# ARO1, Pentafunctional AROM polypeptide in Saccharomyces cerevisiae

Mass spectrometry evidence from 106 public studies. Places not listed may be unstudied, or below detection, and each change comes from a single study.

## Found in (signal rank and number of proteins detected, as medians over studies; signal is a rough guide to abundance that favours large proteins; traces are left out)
cultured cells [no. 260 of 2800 (92 studies, middle half 180 to 400)]
meiotic cells [no. 260 of 2600 (1 study)]
colonies [no. 270 of 2500 (1 study)]

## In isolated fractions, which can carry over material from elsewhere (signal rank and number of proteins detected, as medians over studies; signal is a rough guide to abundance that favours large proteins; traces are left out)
cultured cells, ribosomes [no. 47 of 1900 (1 study)]
cultured cells, carbonate-washed membranes [no. 92 of 2900 (1 study)]
cultured cells, nucleus [no. 120 of 3400 (1 study)]
cultured cells, crude membranes [no. 170 of 3500 (1 study)]
cultured cells, chromatin [no. 210 of 4300 (2 studies, 180 to 240)]
cultured cells, soluble fraction [no. 250 of 2700 (3 studies, 240 to 450)]
cultured cells, insoluble fraction [no. 290 of 3000 (2 studies, 180 to 410)]
cultured cells, 78,000 g pellet [no. 300 of 2800 (1 study)]
cultured cells, cytosol [no. 290 of 2600 (1 study)]
cultured cells, size-exclusion fraction 6 (high molecular weight) [no. 160 of 580 (1 study)]
cultured cells, ER membranes, Rtn1 immunoisolation [no. 330 of 2300 (1 study)]
cultured cells, size-exclusion fraction 5 (high molecular weight) [no. 170 of 610 (1 study)]
cultured cells, monosome fraction F1 [no. 230 of 1000 (1 study)]
cultured cells, 24,000 g pellet [no. 460 of 3400 (1 study)]
cultured cells, polysome fraction F2 (disomes) [no. 250 of 920 (1 study)]
cultured cells, vacuoles [no. 310 of 1100 (1 study)]
cultured cells, mitochondria [no. 600 of 3500 (2 studies, 220 to 980)]
cultured cells, ER membranes, Elo3 immunoisolation [no. 460 of 2100 (1 study)]
cultured cells, 12,000 g pellet [no. 610 of 3600 (1 study)]
cultured cells, 6,000 g pellet [no. 840 of 4000 (1 study)]
cultured cells, 1,000 g pellet [no. 850 of 3900 (1 study)]
cultured cells, 3,000 g pellet [no. 920 of 3900 (1 study)]

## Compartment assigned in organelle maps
cytosol [yeast cells]

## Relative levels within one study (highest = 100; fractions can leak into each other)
fractions of cultured cells: cytosol 100, 78,000 g pellet 65, 24,000 g pellet 45, 12,000 g pellet 37, down to 6,000 g pellet 32

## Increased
soluble fraction of Saccharomyces cerevisiae cultures | 37 °C for 30 min then recovery at 25 °C vs 25 °C | 1.7-fold (n=3)
chromatin fraction of alpha-factor G1-arrested Saccharomyces cerevisiae cells | Zeocin vs untreated, in wild-type cells | 1.3-fold (n=3)
Saccharomyces cerevisiae cells | Hsf1 depletion with Msn2/Msn4 deletion vs wild type, at 37 °C for 60 min | 1.9-fold (n=3)
Saccharomyces cerevisiae anchor-away strain cells | 42 °C for 30 min vs 25 °C, control strain | 1.5-fold (n=3)
Saccharomyces cerevisiae anchor-away strain cells | 42 °C for 30 min vs 25 °C, Hsf1-depleted Msn2/4-deleted cells | 2.2-fold (n=3)
Saccharomyces cerevisiae anchor-away strain cells | Hsf1 depletion with Msn2/Msn4 deletion vs control strain, at 37 °C for 30 min | 1.6-fold (n=3)
Saccharomyces cerevisiae W303-derived yeast cells | pho81 deletion vs wild type, both under phosphate starvation | 1.6-fold (n=3)
Saccharomyces cerevisiae W303-derived yeast cells | atg13 pho81 double deletion vs wild type, both under phosphate starvation | 1.5-fold (n=3)

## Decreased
wild-type Saccharomyces cerevisiae cells grown in SCD medium | tunicamycin (4 h) vs untreated | 1.5-fold (n=4)
soluble fraction of Saccharomyces cerevisiae cultures | 46 °C for 10 min vs 25 °C | 2.5-fold (n=3)
soluble fraction of Saccharomyces cerevisiae cultures | 46 °C for 30 min vs 25 °C | 140-fold (n=3)
BY4741 yeast cells | NatB catalytic subunit (naa20) knockout vs wild type, both in synthetic complete medium at 30 °C | 1.9-fold (n=4)
Saccharomyces cerevisiae cells | Hsf1 depletion with Msn2/Msn4 deletion vs wild type, at 42 °C for 60 min | 4.3-fold (n=3)
whole-cell homogenate of Saccharomyces cerevisiae (strain SSY122) cells grown in SCD medium | 2 ug/ml tunicamycin (3 h) vs untreated | 1.6-fold (n=3)
haploid Saccharomyces cerevisiae cells grown in SCD medium | prior heat shock vs no heat shock, 1 h glucose starvation | 1.6-fold (n=4)

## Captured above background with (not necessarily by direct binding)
FTP affinity purifications from Saccharomyces cerevisiae cells | wild-type uS5-FTP pull-down vs FTP alone | 39-fold (n=4)
GFP-Trap pull-downs from baker's yeast cells | Pwp2-GFP pull-down vs GFP alone, both with empty vector | 12-fold (n=4)
GFP-Trap pull-downs from baker's yeast cells | Pwp2-GFP pull-down vs GFP alone, both with b2-DHFR clogger induced | 14-fold (n=4)
GFP-Trap pull-downs from baker's yeast cells | Utp18-GFP pull-down vs GFP alone, both with empty vector | 2.3-fold (n=4)
GFP-Trap pull-downs from baker's yeast cells | Utp18-GFP pull-down vs GFP alone, both with b2-DHFR clogger induced | 2.4-fold (n=4)
anti-FLAG pull-downs from lysed mitochondria of Saccharomyces cerevisiae | Phb2-FLAG pull-down vs untagged wild-type control, LDS elution | quantified only in Phb2-FLAG (n=3)

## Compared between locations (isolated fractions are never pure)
high-speed sedimentation fractions of cross-linked lysate of Saccharomyces cerevisiae cells expressing Myc-tagged Tpk3 | pellet vs supernatant fraction, unstressed | 11-fold lower (n=3)
Saccharomyces cerevisiae cells expressing Rtn1 bait grown in SCD complete medium | Rtn1-isolated ER membranes vs whole cell lysate | 1.4-fold higher (n=3)

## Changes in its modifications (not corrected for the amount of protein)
T152 phosphorylation (P08566): Saccharomyces cerevisiae wild-type cells grown in synthetic dextrose complete medium | nitrogen starvation vs exponential growth, wild type | 1.6-fold lower (n=6)